**Cgref1, Cell growth regulator with EF hand domain protein 1, Rattus norvegicus**

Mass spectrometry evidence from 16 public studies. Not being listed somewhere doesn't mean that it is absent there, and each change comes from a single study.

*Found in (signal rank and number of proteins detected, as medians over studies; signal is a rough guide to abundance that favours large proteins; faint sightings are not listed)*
* cerebrospinal fluid: no. 320 of 990 (1 study)
* submandibular gland: no. 880 of 4700 (1 study)
* periodontal ligament: no. 420 of 600 (1 study)
* bone marrow mesenchymal stromal cells: no. 2000 of 7300 (1 study)
* kidney tubules: no. 1900 of 5900 (1 study)
* neurointermediate lobe of pituitary: no. 2800 of 7400 (2 studies, 2500 to 3200)
* kidney: no. 3100 of 7300 (3 studies, 3000 to 3100)
* glomerulus: no. 2900 of 6200 (1 study)
* skeletal muscle: no. 2300 of 3400 (1 study)
* spinal cord: no. 4300 of 7100 (1 study)

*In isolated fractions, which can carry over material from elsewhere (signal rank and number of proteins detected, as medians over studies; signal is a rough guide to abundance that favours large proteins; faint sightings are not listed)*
* PC12 cells, culture medium: no. 340 of 1200 (1 study)

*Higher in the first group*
* bile acid diet (1% w/w, 10 days) vs control diet [colonic epithelial cells isolated from male Wistar Munich rats]: 1.3-fold (n=5)
* Tbx18 transduction vs GFP transduction [neonatal rat ventricular myocytes in culture]: 2.1-fold (n=5)

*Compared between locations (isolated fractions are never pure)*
* defect callus with scaffold vs contralateral bone, diabetic rats, 21 days [femoral bone tissue of rats]: 2.2-fold higher (n=4)

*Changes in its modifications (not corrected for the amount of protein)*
* S228 phosphorylation (P97586): cyclosporine A (3 days) vs saline vehicle [kidney of Wistar rats]: 1.7-fold lower (n=4)